## HDAC2 Histone deacetylase 2, Equus caballus

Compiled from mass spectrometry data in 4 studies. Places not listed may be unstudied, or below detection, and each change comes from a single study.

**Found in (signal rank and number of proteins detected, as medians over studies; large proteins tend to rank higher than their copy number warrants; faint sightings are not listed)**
common digital extensor tendon — no. 510 of 3800 (1 study)
deep digital flexor tendon — no. 540 of 3900 (1 study)
superficial digital flexor tendon — no. 590 of 4600 (1 study)
articular cartilage — no. 870 of 3000 (1 study)
endometrium — no. 1000 of 2000 (1 study)
left atrium — no. 3200 of 4500 (1 study)